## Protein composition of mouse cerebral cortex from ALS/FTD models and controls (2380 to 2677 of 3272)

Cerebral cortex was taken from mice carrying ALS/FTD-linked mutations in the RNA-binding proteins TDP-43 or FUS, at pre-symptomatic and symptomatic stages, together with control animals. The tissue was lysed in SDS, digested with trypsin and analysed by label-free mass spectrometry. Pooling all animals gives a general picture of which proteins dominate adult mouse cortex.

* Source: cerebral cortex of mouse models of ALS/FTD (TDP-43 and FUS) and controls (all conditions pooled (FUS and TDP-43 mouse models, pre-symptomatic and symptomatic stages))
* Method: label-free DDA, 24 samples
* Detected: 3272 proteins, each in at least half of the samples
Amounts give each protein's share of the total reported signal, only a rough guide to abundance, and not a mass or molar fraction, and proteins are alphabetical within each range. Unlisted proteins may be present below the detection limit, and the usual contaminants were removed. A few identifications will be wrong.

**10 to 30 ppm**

| gene | protein id | protein |
| --- | --- | --- |
| 2310061I04Rik | B8JJ66 | RIKEN cDNA 2310061I04 gene |
| Abcb8 | Q9CXJ4 | Mitochondrial potassium channel ATP-binding subunit |
| Agpat5 | Q9D1E8 | 1-acyl-sn-glycerol-3-phosphate acyltransferase epsilon |
| Ank2 | S4R2R5 | Ankyrin 2, brain |
| Arpc1b | Q9WV32 | Actin-related protein 2/3 complex subunit 1B |
| Arsb | P50429 | Arylsulfatase B |
| Asap2 | Q7SIG6 | Arf-GAP with SH3 domain, ANK repeat and PH domain-containing protein 2 |
| Atp9a | O70228 | Probable phospholipid-transporting ATPase IIA |
| Avl9 | Q80U56 | Late secretory pathway protein AVL9 homolog |
| Bag3 | Q9JLV1 | BAG family molecular chaperone regulator 3 |
| Bckdha | P50136 | 2-oxoisovalerate dehydrogenase subunit alpha, mitochondrial |
| Bcs1l | Q9CZP5 | Mitochondrial chaperone BCS1 |
| Bola1 | Q9D8S9 | BolA-like protein 1 |
| Brox | Q8K2Q7 | BRO1 domain-containing protein BROX |
| Cadps2 | Q8BYR5 | Calcium-dependent secretion activator 2 |
| Cbr3 | Q8K354 | Carbonyl reductase [NADPH] 3 |
| Ccdc22 | Q9JIG7 | Coiled-coil domain-containing protein 22 |
| Cd34 | Q64314 | Hematopoietic progenitor cell antigen CD34 |
| Cda | P56389 | Cytidine deaminase |
| Cdc42ep4 | Q9JM96 | Cdc42 effector protein 4 |
| Chtop | Q9CY57 | Chromatin target of PRMT1 protein |
| Ciapin1 | Q8WTY4 | Anamorsin |
| Copg2 | Q9QXK3 | Coatomer subunit gamma-2 |
| Cpne4 | Q8BLR2 | Copine-4 |
| Crtc1 | Q68ED7 | CREB-regulated transcription coactivator 1 |
| Ctnna1 | P26231 | Catenin alpha-1 |
| Cuta | Q9CQ89 | Protein CutA |
| Cyld | Q80TQ2 | Ubiquitin carboxyl-terminal hydrolase CYLD |
| Dctn6 | Q9WUB4 | Dynactin subunit 6 |
| Dgkh | D3YXJ0 | Diacylglycerol kinase eta |
| Dgkz | Q80UP3 | Diacylglycerol kinase zeta |
| Eipr1 | Q8K0G5 | EARP and GARP complex-interacting protein 1 |
| Elfn2 | Q68FM6 | Protein phosphatase 1 regulatory subunit 29 |
| Emb | P21995 | Embigin |
| Emd | O08579 | Emerin |
| Exoc4 | O35382 | Exocyst complex component 4 |
| Fam120c | Q8C3F2 | Constitutive coactivator of PPAR-gamma-like protein 2 |
| Fam241b | Q9D882 | Protein FAM241B |
| Fntb | Q8K2I1 | Protein farnesyltransferase subunit beta |
| Gabra3 | P26049 | Gamma-aminobutyric acid receptor subunit alpha-3 |
| Gabrg2 | P22723 | Gamma-aminobutyric acid receptor subunit gamma-2 |
| Gcdh | Q60759 | Glutaryl-CoA dehydrogenase, mitochondrial |
| Hccs | P53702 | Holocytochrome c-type synthase |
| Hmgn2 | P09602 | Non-histone chromosomal protein HMG-17 |
| Hnrnph3 | D3YWT1 | Heterogeneous nuclear ribonucleoprotein H3 |
| Hsdl2 | Q2TPA8 | Hydroxysteroid dehydrogenase-like protein 2 |
| Ier3ip1 | Q9CR20 | Immediate early response 3-interacting protein 1 |
| Igsf21 | Q7TNR6 | Immunoglobulin superfamily member 21 |
| Ipo9 | Q91YE6 | Importin-9 |
| Isoc1 | Q91V64 | Isochorismatase domain-containing protein 1 |
| Itgb8 | Q0VBD0 | Integrin beta-8 |
| Itm2c | Q91VK4 | Integral membrane protein 2C |
| Jpt2 | Q6PGH2 | Jupiter microtubule associated homolog 2 |
| Jup | Q02257 | Junction plakoglobin |
| Kalrn | A2CG49 | Kalirin |
| Kdsr | Q6GV12 | 3-ketodihydrosphingosine reductase |
| Kpna1 | Q60960 | Importin subunit alpha-5 |
| Larp1 | Q6ZQ58 | La-related protein 1 |
| Lpgat1 | Q91YX5 | Acyl-CoA:lysophosphatidylglycerol acyltransferase 1 |
| Mdp1 | Q9D967 | Magnesium-dependent phosphatase 1 |
| Mesd | Q9ERE7 | LRP chaperone MESD |
| Metap2 | O08663 | Methionine aminopeptidase 2 |
| Micu1 | Q8VCX5 | Calcium uptake protein 1, mitochondrial |
| Mpdu1 | Q9R0Q9 | Mannose-P-dolichol utilization defect 1 protein |
| Mvk | Q9R008 | Mevalonate kinase |
| Myh11 | O08638 | Myosin-11 |
| Nedd4 | P46935 | E3 ubiquitin-protein ligase NEDD4 |
| Nisch | Q80TM9 | Nischarin |
| Nop56 | Q9D6Z1 | Nucleolar protein 56 |
| Nploc4 | P60670 | Nuclear protein localization protein 4 homolog |
| Nrbp1 | Q99J45 | Nuclear receptor-binding protein |
| Nrip2 | Q9JHR9 | Nuclear receptor-interacting protein 2 |
| Nudcd3 | Q8R1N4 | NudC domain-containing protein 3 |
| Osbpl8 | B9EJ86 | Oxysterol-binding protein-related protein 8 |
| Oscp1 | Q8BHW2 | Protein OSCP1 |
| Papss1 | Q60967 | Bifunctional 3'-phosphoadenosine 5'-phosphosulfate synthase 1 |
| Pdlim5 | Q8CI51 | PDZ and LIM domain protein 5 |
| Penk | P22005 | Proenkephalin-A |
| Pfas | Q5SUR0 | Phosphoribosylformylglycinamidine synthase |
| Pgs1 | Q8BHF7 | CDP-diacylglycerol--glycerol-3-phosphate 3-phosphatidyltransferase, mitochondrial |
| Pkp4 | Q68FH0 | Plakophilin-4 |
| Pls1 | Q3V0K9 | Plastin-1 |
| Plxna1 | P70206 | Plexin-A1 |
| Plxnb1 | Q8CJH3 | Plexin-B1 |
| Pnpt1 | Q8K1R3 | Polyribonucleotide nucleotidyltransferase 1, mitochondrial |
| Ppfia2 | Q8BSS9 | Liprin-alpha-2 |
| Ppp1r12a | Q9DBR7 | Protein phosphatase 1 regulatory subunit 12A |
| Ppp2r5a | Q6PD03 | Serine/threonine-protein phosphatase 2A 56 kDa regulatory subunit alpha isoform |
| Ppp2r5c | Q60996 | Serine/threonine-protein phosphatase 2A 56 kDa regulatory subunit gamma isoform |
| Ppp6r2 | Q8R3Q2 | Serine/threonine-protein phosphatase 6 regulatory subunit 2 |
| Prkra | Q9WTX2 | Interferon-inducible double-stranded RNA-dependent protein kinase activator A |
| Psmf1 | Q8BHL8 | Proteasome inhibitor PI31 subunit |
| Ptges2 | Q8BWM0 | Prostaglandin E synthase 2 |
| Ptpmt1 | Q66GT5 | Phosphatidylglycerophosphatase and protein-tyrosine phosphatase 1 |
| Rab11fip5 | Q8R361 | Rab11 family-interacting protein 5 |
| Rab31 | Q921E2 | Ras-related protein Rab-31 |
| Rab33a | P97950 | Ras-related protein Rab-33A |
| Rac3 | P60764 | Ras-related C3 botulinum toxin substrate 3 |
| Rae1 | Q8C570 | mRNA export factor |
| Rap2c | Q8BU31 | Ras-related protein Rap-2c |
| Rasa3 | Q60790 | Ras GTPase-activating protein 3 |
| Rbm3 | O89086 | RNA-binding protein 3 |
| Rgs10 | Q9CQE5 | Regulator of G-protein signaling 10 |
| Rnf126 | Q91YL2 | E3 ubiquitin-protein ligase RNF126 |
| RO60 | O08848 | RNA-binding protein Ro60 |
| Rpa1 | Q8VEE4 | Replication protein A 70 kDa DNA-binding subunit |
| Rragc/Rragd | Q99K70 | Ras-related GTP-binding protein C |
| Sarnp | Q9D1J3 | SAP domain-containing ribonucleoprotein |
| Scg5 | P12961 | Neuroendocrine protein 7B2 |
| Scn1a | A2APX8 | Sodium channel protein type 1 subunit alpha |
| Sec23ip | Q6NZC7 | SEC23-interacting protein |
| Sema7a | Q9QUR8 | Semaphorin-7A |
| Serinc1 | Q9QZI8 | Serine incorporator 1 |
| Serpina1d | Q00897 | Alpha-1-antitrypsin 1-4 |
| Serpinh1 | P19324 | Serpin H1 |
| Sf1 | Q64213 | Splicing factor 1 |
| Sf3a3 | Q9D554 | Splicing factor 3A subunit 3 |
| Sf3b1 | Q99NB9 | Splicing factor 3B subunit 1 |
| Sf3b2 | Q3UJB0 | Splicing factor 3B subunit 2 |
| Sgsm1 | Q8BPQ7 | Small G protein signaling modulator 1 |
| Slc12a6 | Q924N4 | Solute carrier family 12 member 6 |
| Slc25a31 | Q3V132 | ADP/ATP translocase 4 |
| Slc27a1 | Q60714 | Long-chain fatty acid transport protein 1 |
| Slk | O54988 | STE20-like serine/threonine-protein kinase |
| Snf8 | Q9CZ28 | Vacuolar-sorting protein SNF8 |
| Snrpb2 | Q9CQI7 | U2 small nuclear ribonucleoprotein B'' |
| Sparc | P07214 | SPARC |
| Ssbp1 | Q9CYR0 | Single-stranded DNA-binding protein, mitochondrial |
| Ssr3 | Q9DCF9 | Translocon-associated protein subunit gamma |
| Stard10 | Q9JMD3 | START domain-containing protein 10 |
| Strn3 | Q9ERG2 | Striatin-3 |
| Stx6 | Q9JKK1 | Syntaxin-6 |
| Sumo1 | P63166 | Small ubiquitin-related modifier 1 |
| Syne1 | Q6ZWR6 | Nesprin-1 |
| Syt3 | O35681 | Synaptotagmin-3 |
| Timm23 | Q9WTQ8 | Mitochondrial import inner membrane translocase subunit Tim23 |
| Tm9sf3 | Q9ET30 | Transmembrane 9 superfamily member 3 |
| Tmem126a | Q9D8Y1 | Transmembrane protein 126A |
| Tmod1 | P49813 | Tropomodulin-1 |
| Tomm5 | B1AXP6 | Mitochondrial import receptor subunit TOM5 homolog |
| Trpv2 | Q9WTR1 | Transient receptor potential cation channel subfamily V member 2 |
| Txn2 | P97493 | Thioredoxin, mitochondrial |
| Ube3c | Q80U95 | Ubiquitin-protein ligase E3C |
| Urod | P70697 | Uroporphyrinogen decarboxylase |
| Vcam1 | P29533 | Vascular cell adhesion protein 1 |
| Vkorc1l1 | Q6TEK5 | Vitamin K epoxide reductase complex subunit 1-like protein 1 |
| Vti1b | O88384 | Vesicle transport through interaction with t-SNAREs homolog 1B |
| Zfr | O88532 | Zinc finger RNA-binding protein |

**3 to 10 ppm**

| gene | accession | description |
| --- | --- | --- |
| Aarsd1 | Q3THG9 | Alanyl-tRNA editing protein Aarsd1 |
| Abcb1a/Abcb1b | P21447 | ATP-dependent translocase ABCB1 |
| Abhd14b | Q8VCR7 | Putative protein-lysine deacylase ABHD14B |
| Ache | P21836 | Acetylcholinesterase |
| Acox1 | Q9R0H0 | Peroxisomal acyl-coenzyme A oxidase 1 |
| Acp6 | Q8BP40 | Lysophosphatidic acid phosphatase type 6 |
| Ajm1 | A2AJA9 | Apical junction component 1 homolog |
| Ap1s1 | P61967 | AP-1 complex subunit sigma-1A |
| Aplp1 | Q03157 | Amyloid beta precursor like protein 1 |
| Apoa4 | P06728 | Apolipoprotein A-IV |
| Arl1 | P61211 | ADP-ribosylation factor-like protein 1 |
| Atg7 | Q9D906 | Ubiquitin-like modifier-activating enzyme ATG7 |
| Cacnb3 | P54285 | Voltage-dependent L-type calcium channel subunit beta-3 |
| Cacng3 | Q9JJV5 | Voltage-dependent calcium channel gamma-3 subunit |
| Cdc42bpa | Q3UU96 | Serine/threonine-protein kinase MRCK alpha |
| Celf1 | P28659 | CUGBP Elav-like family member 1 |
| Cep170 | Q6A065 | Centrosomal protein of 170 kDa |
| Chm | Q9QXG2 | Rab proteins geranylgeranyltransferase component A 1 |
| Chmp2a | Q9DB34 | Charged multivesicular body protein 2a |
| Cldn10 | Q9Z0S6 | Claudin-10 |
| Clec2l | P0C7M9 | C-type lectin domain family 2 member L |
| Coa6 | Q8BGD8 | Cytochrome c oxidase assembly factor 6 homolog |
| Col4a1 | P02463 | Collagen alpha-1(IV) chain |
| Coq3 | Q8BMS4 | Ubiquinone biosynthesis O-methyltransferase, mitochondrial |
| Cpeb3 | Q7TN99 | Cytoplasmic polyadenylation element-binding protein 3 |
| Cpped1 | Q8BFS6 | Serine/threonine-protein phosphatase CPPED1 |
| Cpsf6 | Q6NVF9 | Cleavage and polyadenylation specificity factor subunit 6 |
| Crabp1 | P62965 | Cellular retinoic acid-binding protein 1 |
| Crbn | Q8C7D2 | Protein cereblon |
| Cryl1 | Q99KP3 | Lambda-crystallin homolog |
| Ctnna3 | Q65CL1 | Catenin alpha-3 |
| Cyp2d22 | Q9JKY7 | Cytochrome P450 |
| Daam2 | Q80U19 | Disheveled-associated activator of morphogenesis 2 |
| Dab2ip | Q3UHC7 | Disabled homolog 2-interacting protein |
| Dagla | Q6WQJ1 | Diacylglycerol lipase-alpha |
| Daglb | Q91WC9 | Diacylglycerol lipase-beta |
| Dmd | P11531 | Dystrophin |
| Ebp | P70245 | 3-beta-hydroxysteroid-Delta(8),Delta(7)-isomerase |
| Eif3h | Q91WK2 | Eukaryotic translation initiation factor 3 subunit H |
| Emc8 | O70378 | ER membrane protein complex subunit 8 |
| Endog | O08600 | Endonuclease G, mitochondrial |
| Ephb2 | P54763 | Ephrin type-B receptor 2 |
| Evl | P70429 | Ena/VASP-like protein |
| Exoc6b | A6H5Z3 | Exocyst complex component 6B |
| Faim2 | Q8K097 | Protein lifeguard 2 |
| Fam98a | Q3TJZ6 | Protein FAM98A |
| Folh1 | O35409 | Glutamate carboxypeptidase 2 |
| Fxr2 | Q9WVR4 | RNA-binding protein FXR2 |
| G3bp1 | P97855 | Ras GTPase-activating protein-binding protein 1 |
| Gamt | O35969 | Guanidinoacetate N-methyltransferase |
| Gapvd1 | Q6PAR5 | GTPase-activating protein and VPS9 domain-containing protein 1 |
| Gfus | P23591 | GDP-L-fucose synthase |
| Gga1 | Q8R0H9 | ADP-ribosylation factor-binding protein GGA1 |
| Gmds | Q8K0C9 | GDP-mannose 4,6 dehydratase |
| Gmpr2 | Q99L27 | GMP reductase 2 |
| Gpt | Q8QZR5 | Alanine aminotransferase 1 |
| Grin2a | P35436 | Glutamate receptor ionotropic, NMDA 2A |
| Habp4 | Q9JKS5 | Intracellular hyaluronan-binding protein 4 |
| Hmga1 | P17095 | High mobility group protein HMG-I/HMG-Y |
| Hsd17b8 | P50171 | (3R)-3-hydroxyacyl-CoA dehydrogenase |
| Ica1 | P97411 | Islet cell autoantigen 1 |
| Impdh2 | P24547 | Inosine-5'-monophosphate dehydrogenase 2 |
| Iqsec3 | Q3TES0 | IQ motif and SEC7 domain-containing protein 3 |
| Jagn1 | Q5XKN4 | Protein jagunal homolog 1 |
| Kcnip4 | Q6PHZ8 | Kv channel-interacting protein 4 |
| Kiaa1549 | Q68FD9 | UPF0606 protein KIAA1549 |
| Kifbp | Q6ZPU9 | KIF-binding protein |
| Kyat3 | Q71RI9 | Kynurenine--oxoglutarate transaminase 3 |
| Lgi2 | Q8K4Z0 | Leucine-rich repeat LGI family member 2 |
| Lnpep | Q8C129 | Leucyl-cystinyl aminopeptidase |
| Lrrc8a | Q80WG5 | Volume-regulated anion channel subunit LRRC8A |
| Luc7l2 | Q7TNC4 | Putative RNA-binding protein Luc7-like 2 |
| Magi1 | Q6RHR9 | Membrane-associated guanylate kinase, WW and PDZ domain-containing protein 1 |
| Mapk9 | Q9WTU6 | Mitogen-activated protein kinase 9 |
| Mblac2 | Q8BL86 | Acyl-coenzyme A thioesterase MBLAC2 |
| Mbnl1/Mbnl2 | Q9JKP5 | Muscleblind-like protein 1 |
| Mcrip1 | Q3UGS4 | Mapk-regulated corepressor-interacting protein 1 |
| Mtmr2 | Q9Z2D1 | Phosphatidylinositol-3,5-bisphosphate 3-phosphatase MTMR2 |
| Mtmr9 | Q9Z2D0 | Myotubularin-related protein 9 |
| Nap1l5 | Q9JJF0 | Nucleosome assembly protein 1-like 5 |
| Ncln | Q8VCM8 | BOS complex subunit NCLN |
| Nipa1 | Q8BHK1 | Magnesium transporter NIPA1 |
| Nrdc | Q8BHG1 | Nardilysin |
| Ntrk3 | Q6VNS1 | NT-3 growth factor receptor |
| Nudt11/Nudt10 | P0C028 | Diphosphoinositol polyphosphate phosphohydrolase 3-beta |
| Nudt9 | Q8BVU5 | ADP-ribose pyrophosphatase, mitochondrial |
| Oplah | Q8K010 | 5-oxoprolinase |
| Pabpc4 | Q91YZ8 | Polyadenylate-binding protein |
| Pcdhga8 | Q91XY0 | Protocadherin gamma A8 |
| Pcyox1l | Q8C7K6 | Prenylcysteine oxidase 1-like |
| Pde4b | Q8VBU5 | Phosphodiesterase |
| Pde4d | Q01063 | 3',5'-cyclic-AMP phosphodiesterase 4D |
| Pgam2 | O70250 | Phosphoglycerate mutase 2 |
| Phaf1 | Q922R1 | Phagosome assembly factor 1 |
| Pik3r4 | Q8VD65 | Phosphoinositide 3-kinase regulatory subunit 4 |
| Pkia | P63248 | cAMP-dependent protein kinase inhibitor alpha |
| Plcb4 | Q91UZ1 | Phosphoinositide phospholipase C |
| Plcg1 | Q62077 | 1-phosphatidylinositol 4,5-bisphosphate phosphodiesterase gamma-1 |
| Ppp6r3 | Q922D4 | Serine/threonine-protein phosphatase 6 regulatory subunit 3 |
| Prps2 | Q9CS42 | Ribose-phosphate pyrophosphokinase 2 |
| Ptn | P63089 | Pleiotrophin |
| Ptprn2 | P80560 | Receptor-type tyrosine-protein phosphatase N2 |
| Rab27b | Q99P58 | Ras-related protein Rab-27B |
| Rab2b | P59279 | Ras-related protein Rab-2B |
| Rabgap1 | A2AWA9 | Rab GTPase-activating protein 1 |
| Ranbp3 | Q9CT10 | Ran-binding protein 3 |
| Rbfox3 | Q8BIF2 | RNA binding protein fox-1 homolog 3 |
| Rbm8a | Q9CWZ3 | RNA-binding protein 8A |
| Rims1 | E9PWP6 | Regulating synaptic membrane exocytosis 1 |
| Rnf214 | Q8BFU3 | RING finger protein 214 |
| Rnps1 | Q99M28 | RNA-binding protein with serine-rich domain 1 |
| Rpl22l1 | Q9D7S7 | Ribosomal protein eL22-like 1 |
| Rptor | Q8K4Q0 | Regulatory-associated protein of mTOR |
| Rsu1 | Q01730 | Ras suppressor protein 1 |
| Rundc3a | O08576 | RUN domain-containing protein 3A |
| S1pr1 | O08530 | Sphingosine 1-phosphate receptor 1 |
| Sh3kbp1 | Q8R550 | SH3 domain-containing kinase-binding protein 1 |
| Shmt2 | Q9CZN7 | Serine hydroxymethyltransferase, mitochondrial |
| Slc14a1 | Q8VHL0 | Urea transporter 1 |
| Slc22a23 | Q3UHH2 | Solute carrier family 22 member 23 |
| Slc25a51 | Q5HZI9 | Mitochondrial nicotinamide adenine dinucleotide transporter SLC25A51 |
| Slc2a13 | Q3UHK1 | Proton myo-inositol cotransporter |
| Slc4a8 | Q8JZR6 | Electroneutral sodium bicarbonate exchanger 1 |
| Smap | Q9R0P4 | Small acidic protein |
| Smarcc2 | Q6PDG5 | SWI/SNF complex subunit SMARCC2 |
| Snap29 | Q9ERB0 | Synaptosomal-associated protein 29 |
| Spart | Q8R1X6 | Spartin |
| Spcs2 | Q9CYN2 | Signal peptidase complex subunit 2 |
| Specc1 | Q5SXY1 | Cytospin-B |
| Srp54 | P14576 | Signal recognition particle subunit SRP54 |
| Srp72 | F8VQC1 | Signal recognition particle subunit SRP72 |
| Stat3 | P42227 | Signal transducer and activator of transcription 3 |
| Strip1 | Q8C079 | Striatin-interacting protein 1 |
| Svop | Q8BFT9 | Synaptic vesicle 2-related protein |
| Timm10b | Q9WV96 | Mitochondrial import inner membrane translocase subunit Tim10 B |
| Tmsb15l | Q8C0W0 | Thymosin beta 15b like |
| Tns1 | E9Q0S6 | Tensin-1 |
| Tomm40l | Q9CZR3 | Mitochondrial import receptor subunit TOM40B |
| Top1 | Q04750 | DNA topoisomerase 1 |
| Trappc2 | Q9CQP2 | Trafficking protein particle complex subunit 2 |
| Trappc5 | Q9CQA1 | Trafficking protein particle complex subunit 5 |
| Ttc1 | Q91Z38 | Tetratricopeptide repeat protein 1 |
| Tuba8 | Q9JJZ2 | Tubulin alpha-8 chain |
| Txnrd2 | Q9JLT4 | Thioredoxin reductase 2, mitochondrial |
| Ube2z | Q3UE37 | Ubiquitin-conjugating enzyme E2 Z |
| Uqcc2 | Q9CQY6 | Ubiquinol-cytochrome c reductase complex assembly factor 2 |
| Vps13a | Q5H8C4 | Intermembrane lipid transfer protein VPS13A |
| Vps13c | Q8BX70 | Intermembrane lipid transfer protein VPS13C |
| Wdr44 | Q6NVE8 | WD repeat-containing protein 44 |
| Zyx | Q62523 | Zyxin |